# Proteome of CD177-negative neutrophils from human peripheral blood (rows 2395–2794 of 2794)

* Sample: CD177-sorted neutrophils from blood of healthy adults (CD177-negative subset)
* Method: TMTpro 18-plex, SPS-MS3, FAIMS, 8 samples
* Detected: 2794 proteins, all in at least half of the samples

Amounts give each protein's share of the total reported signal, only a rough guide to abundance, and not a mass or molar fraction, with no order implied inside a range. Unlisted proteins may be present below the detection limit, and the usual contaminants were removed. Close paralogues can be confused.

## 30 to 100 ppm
ACSS1 (Acetyl-coenzyme A synthetase 2-like, mitochondrial); ALCAM (CD166 antigen); ARPC5L (Actin-related protein 2/3 complex subunit 5-like protein); CD82 (CD82 antigen); CTPS1 (CTP synthase 1); DHPS (Deoxyhypusine synthase); DNAJC7 (DnaJ homolog subfamily C member 7); DYNC1LI1 (Cytoplasmic dynein 1 light intermediate chain 1); EHBP1L1 (EH domain-binding protein 1-like protein 1); EIF4E3 (Eukaryotic translation initiation factor 4E type 3); EIF4G1 (Eukaryotic translation initiation factor 4 gamma 1); EIF5 (Eukaryotic translation initiation factor 5); FCHO1 (F-BAR domain only protein 1); GCC1 (GRIP and coiled-coil domain-containing protein 1); HMOX2 (Heme oxygenase 2); HPS1 (BLOC-3 complex member HPS1); IKBIP (Inhibitor of nuclear factor kappa-B kinase-interacting protein); JAK2 (Tyrosine-protein kinase JAK2); LGALS12 (Galectin-12); MAP3K8 (Mitogen-activated protein kinase kinase kinase 8); MTM1 (Myotubularin); NDUFB8 (NADH dehydrogenase [ubiquinone] 1 beta subcomplex subunit 8, mitochondrial); NEDD8 (Ubiquitin-like protein NEDD8); NUDT4 (Diphosphoinositol polyphosphate phosphohydrolase 2); OGFR (Opioid growth factor receptor); OSCAR (Osteoclast-associated immunoglobulin-like receptor).
PEPD (Xaa-Pro dipeptidase); PIP4P1 (Type 1 phosphatidylinositol 4,5-bisphosphate 4-phosphatase); PTP4A2 (Protein tyrosine phosphatase type IVA 2); RBM12 (RNA-binding protein 12); RNF123 (E3 ubiquitin-protein ligase RNF123); RPS27 (Small ribosomal subunit protein eS27); SEC62 (Translocation protein SEC62); TCERG1 (Transcription elongation regulator 1); TECPR2 (Tectonin beta-propeller repeat-containing protein 2); TGFBR2 (TGF-beta receptor type-2); TMED8 (Protein TMED8); UBXN1 (UBX domain-containing protein 1); XRN1 (5'-3' exoribonuclease 1).

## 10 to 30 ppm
ABCF3 (ATP-binding cassette sub-family F member 3); ABHD16A (Phosphatidylserine lipase ABHD16A); ABHD17B (Alpha/beta hydrolase domain-containing protein 17B); ACOT9 (Acyl-coenzyme A thioesterase 9, mitochondrial); ACP2 (Lysosomal acid phosphatase); ACSL5 (Long-chain-fatty-acid--CoA ligase 5); ACYP2 (Acylphosphatase-2); ADCY7 (Adenylate cyclase type 7); ADISSP (Adipose-secreted signaling protein); AIMP1 (Aminoacyl tRNA synthase complex-interacting multifunctional protein 1); AKT2 (RAC-beta serine/threonine-protein kinase); ALOX15 (Polyunsaturated fatty acid lipoxygenase ALOX15); AP4E1 (AP-4 complex subunit epsilon-1); APH1A (Gamma-secretase subunit APH-1A); ARGLU1 (Arginine and glutamate-rich protein 1); ARHGAP18 (Rho GTPase-activating protein 18); ARID1A (AT-rich interactive domain-containing protein 1A).
ARL2 (ADP-ribosylation factor-like protein 2); ARMC1 (Armadillo repeat-containing protein 1); ASPH (Aspartyl/asparaginyl beta-hydroxylase); ATAD2B (ATPase family AAA domain-containing protein 2B); ATG5 (Autophagy protein 5); ATP6V1F (V-type proton ATPase subunit F); ATP6V1G1 (V-type proton ATPase subunit G 1); ATRX (Transcriptional regulator ATRX); ATXN3 (Ataxin-3); AUP1 (Lipid droplet-regulating VLDL assembly factor AUP1); BACC1 (BPTF-associated chromatin complex component 1); BAG6 (Large proline-rich protein BAG6); BLTP2 (Bridge-like lipid transfer protein family member 2); BRD4 (Bromodomain-containing protein 4); BTD (Biotinidase); CAMK1D (Calcium/calmodulin-dependent protein kinase type 1D); CCAR1 (Cell division cycle and apoptosis regulator protein 1).
CCDC186 (Coiled-coil domain-containing protein 186); CCDC88A (Girdin); CCPG1 (Cell cycle progression protein 1); CD33 (Myeloid cell surface antigen CD33); CD38 (ADP-ribosyl cyclase/cyclic ADP-ribose hydrolase 1); CDS2 (Phosphatidate cytidylyltransferase 2); CHD4 (Chromodomain-helicase-DNA-binding protein 4); CHMP1A (Charged multivesicular body protein 1a); CHST15 (Carbohydrate sulfotransferase 15); CIAPIN1 (Anamorsin); CLCN3 (H(+)/Cl(-) exchange transporter 3); CNNM3 (Metal transporter CNNM3); CNOT6L (CCR4-NOT transcription complex subunit 6-like); COG5 (Conserved oligomeric Golgi complex subunit 5); COMMD8 (COMM domain-containing protein 8); COPS5 (COP9 signalosome complex subunit 5); COQ10B (Coenzyme Q-binding protein COQ10 homolog B, mitochondrial).
CPSF2 (Cleavage and polyadenylation specificity factor subunit 2); CRNKL1 (Crooked neck-like protein 1); CSRP1 (Cysteine and glycine-rich protein 1); CST3 (Cystatin-C); CSTF3 (Cleavage stimulation factor subunit 3); CTDP1 (RNA polymerase II subunit A C-terminal domain phosphatase); CWC22 (Pre-mRNA-splicing factor CWC22 homolog); CYFIP1 (Cytoplasmic FMR1-interacting protein 1); DCP2 (m7GpppN-mRNA hydrolase); DDX23 (Probable ATP-dependent RNA helicase DDX23); DDX41 (Probable ATP-dependent RNA helicase DDX41); DENND10 (DENN domain-containing protein 10); DENND1C (DENN domain-containing protein 1C); DGAT2 (Diacylglycerol O-acyltransferase 2); DIABLO (Diablo IAP-binding mitochondrial protein); DNMBP (Dynamin-binding protein); DPM1 (Dolichol-phosphate mannosyltransferase subunit 1).
DPP8 (Dipeptidyl peptidase 8); DRG1 (Developmentally-regulated GTP-binding protein 1); DTNBP1 (Dysbindin); EIF2B3 (Translation initiation factor eIF2B subunit gamma); EIF2S2 (Eukaryotic translation initiation factor 2 subunit 2); EIF3F (Eukaryotic translation initiation factor 3 subunit F); ELAVL1 (ELAV-like protein 1); ERBIN (Erbin); ETF1 (Eukaryotic peptide chain release factor subunit 1); EVI2B (Protein EVI2B); F11R (Junctional adhesion molecule A); F2 (Prothrombin); FBXL20 (F-box/LRR-repeat protein 20); FBXO38 (F-box only protein 38); FBXW2 (F-box/WD repeat-containing protein 2); FCSK (L-fucose kinase); FGA (Fibrinogen alpha chain).
FHIT (Bis(5'-adenosyl)-triphosphatase); FHOD1 (FH1/FH2 domain-containing protein 1); FYB1 (FYN-binding protein 1); GABARAP (Gamma-aminobutyric acid receptor-associated protein); GALNT1 (Polypeptide N-acetylgalactosaminyltransferase 1); GCLM (Glutamate--cysteine ligase regulatory subunit); GFOD2 (Glucose-fructose oxidoreductase domain-containing protein 2); GHDC (GH3 domain-containing protein); GNA15 (Guanine nucleotide-binding protein subunit alpha-15); GPAA1 (GPI-anchor transamidase component GPAA1); GPCPD1 (Glycerophosphocholine phosphodiesterase GPCPD1); GTF2I (General transcription factor II-I); HAGH (Hydroxyacylglutathione hydrolase, mitochondrial); HBS1L (HBS1-like protein); HDDC3 (Guanosine-3',5'-bis(diphosphate) 3'-pyrophosphohydrolase MESH1); HEATR5A (HEAT repeat-containing protein 5A); HECTD1 (E3 ubiquitin-protein ligase HECTD1).
HGH1 (Protein HGH1 homolog); HGSNAT (Heparan-alpha-glucosaminide N-acetyltransferase); HINT2 (Adenosine 5'-monophosphoramidase HINT2); HS1BP3 (HCLS1-binding protein 3); HSPA4L (Heat shock 70 kDa protein 4L); HSPB1 (Heat shock protein beta-1); HYI (Putative hydroxypyruvate isomerase); IFIT1 (Antiviral innate immune response effector IFIT1); IGHV1-69 (Immunoglobulin heavy variable 1-69); INTS5 (Integrator complex subunit 5); JAML (Junctional adhesion molecule-like); KDM2A (Lysine-specific demethylase 2A); KIF13B (Kinesin-like protein KIF13B); KIF2A (Kinesin-like protein KIF2A); KNG1 (Kininogen-1); LARP7 (La-related protein 7); LEO1 (RNA polymerase-associated protein LEO1).
LGALS3BP (Galectin-3-binding protein); LILRA6 (Leukocyte immunoglobulin-like receptor subfamily A member 6); LMBR1 (Limb region 1 protein homolog); LMF2 (Lipase maturation factor 2); LPCAT1 (Lysophosphatidylcholine acyltransferase 1); LPIN2 (Phosphatidate phosphatase LPIN2); LRRC25 (Leucine-rich repeat-containing protein 25); LTN1 (E3 ubiquitin-protein ligase listerin); MAN2A2 (Alpha-mannosidase 2x); MAN2B2 (Epididymis-specific alpha-mannosidase); MAP2K4 (Dual specificity mitogen-activated protein kinase kinase 4); MAST3 (Microtubule-associated serine/threonine-protein kinase 3); MBLAC2 (Acyl-coenzyme A thioesterase MBLAC2); MBNL1 (Muscleblind-like protein 1); MEGF9 (Multiple epidermal growth factor-like domains protein 9); MIOS (GATOR2 complex protein MIOS); MOB4 (MOB-like protein phocein).
MPI (Mannose-6-phosphate isomerase); MPP7 (MAGUK p55 subfamily member 7); MTHFR (Methylenetetrahydrofolate reductase (NADPH)); MX1 (Interferon-induced GTP-binding protein Mx1); MYADM (Myeloid-associated differentiation marker); N4BP1 (NEDD4-binding protein 1); NCBP3 (Nuclear cap-binding protein subunit 3); NCEH1 (Neutral cholesterol ester hydrolase 1); NDUFB4 (NADH dehydrogenase [ubiquinone] 1 beta subcomplex subunit 4); NDUFB9 (NADH dehydrogenase [ubiquinone] 1 beta subcomplex subunit 9); NDUFS2 (NADH dehydrogenase [ubiquinone] iron-sulfur protein 2, mitochondrial); NF2 (Merlin); NRAS (GTPase NRas); NUP160 (Nuclear pore complex protein Nup160); NUP54 (Nucleoporin p54); NUP85 (Nuclear pore complex protein Nup85); NUP98 (Nuclear pore complex protein Nup98-Nup96).
NUTF2 (Nuclear transport factor 2); OSBPL9 (Oxysterol-binding protein-related protein 9); OTULINL (Inactive ubiquitin thioesterase OTULINL); PAF1 (RNA polymerase II-associated factor 1 homolog); PAIP1 (Polyadenylate-binding protein-interacting protein 1); PANK4 (4'-phosphopantetheine phosphatase); PCNX1 (Pecanex-like protein 1); PCYOX1L (Prenylcysteine oxidase 1-like); PDCD4 (Programmed cell death protein 4); PDE12 (2',5'-phosphodiesterase 12); PDXP (Chronophin); PHF5A (PHD finger-like domain-containing protein 5A); PIK3R4 (Phosphoinositide 3-kinase regulatory subunit 4); PIP4K2C (Phosphatidylinositol 5-phosphate 4-kinase type-2 gamma); PITPNM1 (Membrane-associated phosphatidylinositol transfer protein 1); PLBD2 (Putative phospholipase B-like 2); PLD3 (5'-3' exonuclease PLD3).
PLEKHM1 (Pleckstrin homology domain-containing family M member 1); PLG (Plasminogen); POTEKP (Putative beta-actin-like protein 3); PPM1F (Protein phosphatase 1F); PPP1R10 (Serine/threonine-protein phosphatase 1 regulatory subunit 10); PPP1R12C (Protein phosphatase 1 regulatory subunit 12C); PPP4R3A (Serine/threonine-protein phosphatase 4 regulatory subunit 3A); PRG3 (Proteoglycan 3); PRKD2 (Serine/threonine-protein kinase D2); PSMD14 (26S proteasome non-ATPase regulatory subunit 14); PTPN9 (Tyrosine-protein phosphatase non-receptor type 9); QNG1 (Queuosine 5'-phosphate N-glycosylase/hydrolase); QPCT (Glutaminyl-peptide cyclotransferase); RAB43 (Ras-related protein Rab-43); RABGAP1 (Rab GTPase-activating protein 1); RABGAP1L (Rab GTPase-activating protein 1-like); RABIF (Guanine nucleotide exchange factor MSS4).
RAP1GDS1 (Rap1 GTPase-GDP dissociation stimulator 1); RBM10 (RNA-binding protein 10); RDX (Radixin); RFC2 (Replication factor C subunit 2); RHOT1 (Mitochondrial Rho GTPase 1); RNF20 (E3 ubiquitin-protein ligase BRE1A); RNF31 (E3 ubiquitin-protein ligase RNF31); RNMT (mRNA cap guanine-N(7) methyltransferase); RPE (Ribulose-phosphate 3-epimerase); RPL10 (Large ribosomal subunit protein uL16); RUFY1 (RUN and FYVE domain-containing protein 1); RUSF1 (RUS family member 1); SAR1A (Small COPII coat GTPase SAR1A); SCO1 (Protein SCO1 homolog, mitochondrial); SEC23B (Protein transport protein Sec23B); SEC24B (Protein transport protein Sec24B); SEC24C (Protein transport protein Sec24C).
SEMA4D (Semaphorin-4D); SEPSECS (O-phosphoseryl-tRNA(Sec) selenium transferase); SHMT1 (Serine hydroxymethyltransferase, cytosolic); SHMT2 (Serine hydroxymethyltransferase, mitochondrial); SLC25A51 (Mitochondrial nicotinamide adenine dinucleotide transporter SLC25A51); SLC30A5 (Proton-coupled zinc antiporter SLC30A5); SLC35F6 (Solute carrier family 35 member F6); SMG8 (Nonsense-mediated mRNA decay factor SMG8); SNRPA1 (U2 small nuclear ribonucleoprotein A'); SNRPF (Small nuclear ribonucleoprotein F); SNX15 (Sorting nexin-15); SPAG9 (C-Jun-amino-terminal kinase-interacting protein 4); SPART (Spartin); SPG11 (Spatacsin); SPNS1 (Protein spinster homolog 1); SRM (Spermidine synthase); SRPRB (Signal recognition particle receptor subunit beta).
SRSF9 (Serine/arginine-rich splicing factor 9); STING1 (Stimulator of interferon genes protein); STRN (Striatin); STX4 (Syntaxin-4); SULF2 (Extracellular sulfatase Sulf-2); SULT1B1 (Sulfotransferase 1B1); SUPT5H (Transcription elongation factor SPT5); SYMPK (Symplekin); TANGO2 (Transport and Golgi organization protein 2 homolog); TAOK1 (Serine/threonine-protein kinase TAO1); TAPT1 (Transmembrane anterior posterior transformation protein 1 homolog); TBC1D8 (TBC1 domain family member 8); THEM6 (Protein THEM6); THEMIS2 (Protein THEMIS2); THOC1 (THO complex subunit 1); THOC2 (THO complex subunit 2); THOC6 (THO complex subunit 6).
TIMM13 (Mitochondrial import inner membrane translocase subunit Tim13); TLR1 (Toll-like receptor 1); TMCO1 (Calcium load-activated calcium channel); TMEM179B (Transmembrane protein 179B); TMEM245 (Transmembrane protein 245); TMEM63A (Mechanosensitive cation channel TMEM63A); TMPPE (Transmembrane protein with metallophosphoesterase domain); TRAPPC13 (Trafficking protein particle complex subunit 13); TRIOBP (TRIO and F-actin-binding protein); TTC1 (Tetratricopeptide repeat protein 1); TUBG1 (Tubulin gamma-1 chain); TUBGCP3 (Gamma-tubulin complex component 3); TUT4 (Terminal uridylyltransferase 4); TYK2 (Non-receptor tyrosine-protein kinase TYK2); U2AF1 (Splicing factor U2AF 35 kDa subunit); UBQLN1 (Ubiquilin-1); UQCRH (Cytochrome b-c1 complex subunit 6, mitochondrial).
USP32 (Ubiquitin carboxyl-terminal hydrolase 32); VAPB (Vesicle-associated membrane protein-associated protein B/C); VIRMA (Protein virilizer homolog); VPS28 (Vacuolar protein sorting-associated protein 28 homolog); VPS45 (Vacuolar protein sorting-associated protein 45); VPS50 (Syndetin); VTA1 (Vacuolar protein sorting-associated protein VTA1 homolog); WDR81 (WD repeat-containing protein 81); ZBTB8OS (Protein archease); ZDHHC2 (Palmitoyltransferase ZDHHC2); ZER1 (Protein zer-1 homolog).

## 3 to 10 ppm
A1BG (Alpha-1B-glycoprotein); A2M (Alpha-2-macroglobulin); ABAT (4-aminobutyrate aminotransferase, mitochondrial); ABCC1 (Multidrug resistance-associated protein 1); ACAN (Aggrecan core protein); ACTR8 (Actin-related protein 8); ADGRE3 (Adhesion G protein-coupled receptor E3); AIG1 (Androgen-induced gene 1 protein).
AKNA (Microtubule organization protein AKNA); ARSD (Arylsulfatase D); ATL2 (Atlastin-2); BABAM1 (BRISC and BRCA1-A complex member 1); BCL2L13 (Bcl-2-like protein 13); BDH1 (D-beta-hydroxybutyrate dehydrogenase, mitochondrial); CAPN3 (Calpain-3); CBFB (Core-binding factor subunit beta).
CC2D1B (Coiled-coil and C2 domain-containing protein 1B); CHMP6 (Charged multivesicular body protein 6); CHPF2 (Chondroitin sulfate glucuronyltransferase); CRYGD (Gamma-crystallin D); CTR9 (RNA polymerase-associated protein CTR9 homolog); CXCR2 (C-X-C chemokine receptor type 2); DDRGK1 (DDRGK domain-containing protein 1); DEK (Protein DEK).
DIS3L2 (DIS3-like exonuclease 2); EDC4 (Enhancer of mRNA-decapping protein 4); ERG (Transcriptional regulator ERG); FFAR2 (Free fatty acid receptor 2); FGG (Fibrinogen gamma chain); FNBP4 (Formin-binding protein 4); FUBP3 (Far upstream element-binding protein 3); GARS1 (Glycine--tRNA ligase).
HINT3 (Adenosine 5'-monophosphoramidase HINT3); HNRNPAB (Heterogeneous nuclear ribonucleoprotein A/B); HOMER3 (Homer protein homolog 3); INTS10 (Integrator complex subunit 10); INTS13 (Integrator complex subunit 13); INTS3 (Integrator complex subunit 3); LAMP2 (Lysosome-associated membrane glycoprotein 2); MAP3K4 (Mitogen-activated protein kinase kinase kinase 4).
MAP3K7 (Mitogen-activated protein kinase kinase kinase 7); MAPK3 (Mitogen-activated protein kinase 3); MFSD1 (Lysosomal dipeptide transporter MFSD1); MSH2 (DNA mismatch repair protein Msh2); MYG1 (MYG1 exonuclease); NPC1 (NPC intracellular cholesterol transporter 1); NRF1 (Nuclear respiratory factor 1); NUDCD1 (NudC domain-containing protein 1).
OARD1 (ADP-ribose glycohydrolase OARD1); OAS3 (2'-5'-oligoadenylate synthase 3); OTULIN (Ubiquitin thioesterase otulin); PAPSS1 (Bifunctional 3'-phosphoadenosine 5'-phosphosulfate synthase 1); PARP9 (Protein mono-ADP-ribosyltransferase PARP9); PCBD2 (Pterin-4-alpha-carbinolamine dehydratase 2); PCIF1 (mRNA (2'-O-methyladenosine-N(6)-)-methyltransferase); PCYT2 (Ethanolamine-phosphate cytidylyltransferase).
PELO (Protein pelota homolog); PIGR (Polymeric immunoglobulin receptor); PITRM1 (Presequence protease, mitochondrial); PKP1 (Plakophilin-1); POLR2H (DNA-directed RNA polymerases I, II, and III subunit RPABC3); PPP3R1 (Calcineurin subunit B type 1); PRPF4 (U4/U6 small nuclear ribonucleoprotein Prp4); RARS2 (Probable arginine--tRNA ligase, mitochondrial).
RCOR1 (REST corepressor 1); RDH11 (Retinol dehydrogenase 11); RDH14 (Retinol dehydrogenase 14); RFT1 (Man(5)GlcNAc(2)-PP-dolichol translocation protein RFT1); RHBDF2 (Inactive rhomboid protein 2); RMND1 (Required for meiotic nuclear division protein 1 homolog); ROCK2 (Rho-associated protein kinase 2); RRBP1 (Ribosome-binding protein 1).
SACS (Sacsin); SEC13 (Protein SEC13 homolog); SEC14L1 (SEC14-like protein 1); SIGMAR1 (Sigma non-opioid intracellular receptor 1); SKIC2 (Superkiller complex protein 2); SLC27A3 (Long-chain fatty acid transport protein 3); SLC35B2 (Adenosine 3'-phospho 5'-phosphosulfate transporter 1); SLC3A2 (Amino acid transporter heavy chain SLC3A2).
SNRPB2 (U2 small nuclear ribonucleoprotein B''); SNRPC (U1 small nuclear ribonucleoprotein C); SRSF11 (Serine/arginine-rich splicing factor 11); SRSF2 (Serine/arginine-rich splicing factor 2); SVIP (Small VCP/p97-interacting protein); TAOK2 (Serine/threonine-protein kinase TAO2); TAX1BP1 (Tax1-binding protein 1); TBPL2 (TATA box-binding protein-like 2).
TOM1 (Target of Myb1 membrane trafficking protein); TRABD (TraB domain-containing protein); UBE2Z (Ubiquitin-conjugating enzyme E2 Z); UBE3A (Ubiquitin-protein ligase E3A); USP3 (Ubiquitin carboxyl-terminal hydrolase 3); ZC3H18 (Zinc finger CCCH domain-containing protein 18); ZDHHC20 (Palmitoyltransferase ZDHHC20).